**Heterogeneous nuclear ribonucleoprotein Q (Hnrnpr) in Mus musculus (entries 1 to 158 of 316)**

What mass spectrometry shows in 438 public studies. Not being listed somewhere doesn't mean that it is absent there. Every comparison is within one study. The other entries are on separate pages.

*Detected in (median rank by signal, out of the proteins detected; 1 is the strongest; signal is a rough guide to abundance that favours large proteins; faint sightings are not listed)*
* skeletal muscle endothelial cells | #26 of 810 (1 study)
* neocortex | #130 of 5100 (1 study)
* lung endothelial cells | #64 of 900 (1 study)
* pancreatic epithelial cells | #170 of 5400 (1 study)
* spleen B cells | #180 of 5900 (2 studies, 170 to 200)
* heart endothelial cells | #76 of 820 (1 study)
* thymus | #260 of 8000 (1 study)
* preMegE bone marrow progenitors | #200 of 4200 (1 study)
* NSC-34 cells | #250 of 6300 (1 study)
* mesangial cells | #200 of 3500 (1 study)
* activated B cells | #300 of 7800 (2 studies, 280 to 320)
* LLC cells | #260 of 5500 (1 study)
* alveolar type 2 cells | #220 of 3700 (1 study)
* blood progenitor cells | #330 of 8300 (1 study)
* CD4+ T cells | #290 of 6300 (8 studies, middle half 240 to 510)
* spinal cord stem cell cultures | #270 of 4900 (1 study)
* cortical neurons | #290 of 5400 (6 studies, 200 to 1100)
* cerebral microvessels | #190 of 2300 (1 study)
* glomerular endothelial cells | #260 of 4000 (1 study)
* pancreatic cancer cells | #360 of 7100 (1 study)
* tail tendon | #210 of 2300 (1 study)
* glomeruli | #430 of 9700 (1 study)
* B16 cells | #340 of 5600 (1 study)
* cortical cultures (Mus musculus with Human alphaherpesvirus 1) | #300 of 4100 (1 study)
* AML cells | #350 of 5600 (1 study)
* spinal cord neural stem cells | #340 of 5400 (1 study)
* cytotoxic T cells | #390 of 6600 (5 studies, 320 to 1100)
* fibroblasts | #390 of 6400 (2 studies, 320 to 460)
* preCFU-E bone marrow progenitors | #330 of 4400 (1 study)
* astrocytes | #390 of 6200 (1 study)
* cortical cultures | #260 of 2700 (2 studies, 170 to 340)
* microglia | #390 of 5800 (4 studies, 190 to 450)
* naive CD8+ T cells | #370 of 4700 (2 studies, 360 to 370)
* podocytes | #400 of 5500 (2 studies, 180 to 630)
* retinal progenitor cells | #380 of 4700 (1 study)
* kidney glomerulus | #540 of 8800 (1 study)
* B cells | #460 of 6000 (3 studies, 130 to 1100)
* marginal zone B cells | #410 of 4900 (1 study)
* splenic marginal zone B cells | #420 of 4900 (1 study)
* liver sinusoidal endothelial cells | #480 of 6500 (1 study)
* retina | #310 of 2600 (8 studies, middle half 250 to 390)
* glomerulus | #450 of 5300 (2 studies, 380 to 510)
* spermatogonia | #430 of 4600 (1 study)
* peritoneal mast cells | #450 of 4700 (1 study)
* mini-oocytes | #510 of 6000 (1 study)
* lung fibroblasts | #560 of 7100 (1 study)
* neural progenitor cells | #410 of 3700 (2 studies, 52 to 770)
* CD8+ T cells | #550 of 6500 (9 studies, middle half 510 to 790)
* MIN6 cells | #510 of 5600 (2 studies, 300 to 730)
* hematopoietic stem cells | #240 of 1200 (1 study)
* anterior presomitic mesoderm | #620 of 7500 (1 study)
* mixed forebrain culture | #410 of 3300 (1 study)
* bone marrow inflammatory monocytes | #590 of 6700 (1 study)
* hypothalamus | #570 of 6200 (4 studies, 530 to 1100)
* dorsal root ganglion macrophages | #310 of 1900 (1 study)
* cortico-hippocampal neurons | #460 of 4000 (1 study)
* somites | #640 of 7500 (1 study)
* prefrontal cortex | #560 of 5600 (4 studies, 220 to 850)
* pluripotent stem cells | #630 of 7000 (1 study)
* cerebellum | #530 of 4800 (6 studies, 330 to 780)
* thalamus | #730 of 8800 (1 study)
* pre-B cells | #440 of 3100 (1 study)
* spleen | #650 of 6600 (7 studies, 520 to 1000)
* hematopoietic progenitor cells | #660 of 6600 (1 study)
* primary neurons | #580 of 5000 (2 studies, 550 to 610)
* peritoneal exudate cells | #570 of 4700 (1 study)
* pancreatic islets | #630 of 5700 (4 studies, 430 to 1400)
* NIH-3T3 cells | #530 of 3900 (3 studies, 390 to 890)
* liver endothelial cells | #540 of 4100 (1 study)
* distal colon | #660 of 6000 (1 study)
* Ba/F3 cells | #600 of 4900 (3 studies, 340 to 880)
* thoracic aorta | #770 of 7900 (1 study)
* proximal colon | #680 of 5900 (1 study)
* head | #670 of 5800 (1 study)
* posterior presomitic mesoderm | #760 of 7400 (1 study)
* embryonic fibroblasts | #710 of 6400 (13 studies, middle half 420 to 1100)
* cerebral cortex | #720 of 6300 (7 studies, 460 to 1800)
* forebrain | #630 of 4700 (2 studies, 140 to 1100)
* small intestine | #680 of 5200 (1 study)
* IMG microglial cells | #840 of 7700 (2 studies, 780 to 900)
* lung neutrophils | #610 of 4000 (2 studies, 260 to 960)
* hippocampal slice culture | #400 of 1800 (1 study)
* hepatoma cells | #910 of 8600 (1 study)
* primary myoblasts | #700 of 5000 (2 studies, 510 to 900)
* bone marrow neutrophils | #620 of 3800 (2 studies, 620 to 630)
* nucleus pulposus | #660 of 4300 (1 study)
* cultured microglia | #860 of 7000 (1 study)
* Th17 cells | #810 of 6000 (1 study)
* embryonic stem cells | #740 of 4900 (14 studies, middle half 660 to 1100)
* neural stem cells | #520 of 2400 (2 studies, 400 to 630)
* embryo | #810 of 5700 (1 study)
* embryonic cerebral cortex | #840 of 6200 (2 studies, 720 to 960)
* cortical projection neurons | #410 of 1400 (1 study)
* T cells | #770 of 5100 (2 studies, 520 to 1000)
* hippocampus | #800 of 5200 (19 studies, middle half 600 to 1000)
* hippocampal neurons | #970 of 7300 (2 studies, 910 to 1000)
* lymph node T cells | #950 of 7000 (1 study)
* NCU10K cells | #690 of 3600 (1 study)
* N9 microglia | #930 of 6300 (1 study)
* lung | #890 of 5800 (13 studies, middle half 710 to 1100)
* forepaw | #690 of 3500 (1 study)
* blood myeloid cells | #920 of 6000 (1 study)
* striatum | #810 of 4700 (7 studies, 670 to 1400)
* hepatocytes | #960 of 6600 (3 studies, 710 to 2200)
* Th2 cells | #1000 of 7200 (2 studies, 610 to 1400)
* testis | #860 of 5100 (6 studies, 260 to 1700)
* mIMCD-3 cells | #820 of 4700 (1 study)
* bone marrow | #820 of 4400 (4 studies, 530 to 1200)
* olfactory bulb | #750 of 3600 (3 studies, 500 to 1100)
* lineage-negative bone marrow cells | #780 of 4000 (1 study)
* cortical astrocytes | #770 of 3900 (2 studies, 630 to 920)
* intestinal epithelial cells | #1100 of 7300 (1 study)
* circle of Willis | #800 of 4000 (1 study)
* brain endothelial cells | #770 of 3700 (6 studies, 57 to 1200)
* cortex | #730 of 3400 (2 studies, 600 to 870)
* CT26 cells | #600 of 2100 (1 study)
* dentate gyrus | #900 of 4700 (1 study)
* bEnd.3 cells | #980 of 5600 (1 study)
* BV-2 cells | #860 of 4300 (4 studies, 400 to 1400)
* LM3 cells | #1000 of 5800 (1 study)
* stomach | #1200 of 7700 (3 studies, 820 to 1600)
* cancer-associated fibroblasts | #1000 of 5500 (1 study)
* brain | #1000 of 5400 (30 studies, middle half 570 to 1300)
* cultured hippocampal neurons | #910 of 4400 (1 study)
* KP-1 cells | #830 of 3600 (1 study)
* C2C12 cells | #1200 of 7200 (1 study)
* large intestine | #1200 of 7300 (1 study)
* iKras PDAC cells | #1000 of 5100 (1 study)
* motor cortex | #650 of 2100 (1 study)
* MH22a cells | #1100 of 6300 (1 study)
* Hoxb8 progenitor cells | #1000 of 4800 (1 study)
* oocytes | #930 of 3900 (2 studies, 900 to 960)
* intestinal crypts | #950 of 4100 (1 study)
* 3T3-L1 adipocytes | #830 of 3000 (1 study)
* skin | #800 of 2700 (3 studies, 600 to 900)
* bone marrow-derived macrophages | #1100 of 4800 (6 studies, 470 to 1900)
* back skin | #950 of 3600 (1 study)
* kidney tubules | #1200 of 6100 (2 studies, 910 to 1600)
* pancreas | #1200 of 5300 (2 studies, 790 to 1500)
* splenic red pulp macrophages | #1300 of 6400 (1 study)
* Renca cells | #500 of 920 (1 study)
* bone marrow monocytes | #1100 of 4100 (1 study)
* ileum | #660 of 1600 (3 studies, 660 to 780)
* blood basophils | #1000 of 3700 (1 study)
* CGR8 cells | #1300 of 6000 (1 study)
* superior mesenteric artery | #860 of 2400 (1 study)
* intestine | #1400 of 6000 (4 studies, 1100 to 2200)
* EpH4 cells | #750 of 1800 (1 study)
* AML12 cells | #1100 of 3900 (2 studies, 910 to 1300)
* femur | #1400 of 6200 (1 study)
* forearm bone | #1400 of 6400 (1 study)
* small intestine epithelium | #1300 of 4900 (1 study)
* midbrain | #1300 of 5100 (1 study)
* nucleus accumbens | #1400 of 5400 (1 study)
* kidney medullary cells | #1200 of 4200 (1 study)
* Pfa1 cells | #1200 of 4100 (1 study)
* cardiomyocytes | #1400 of 5500 (1 study)
* peritoneal macrophages | #1500 of 6800 (1 study)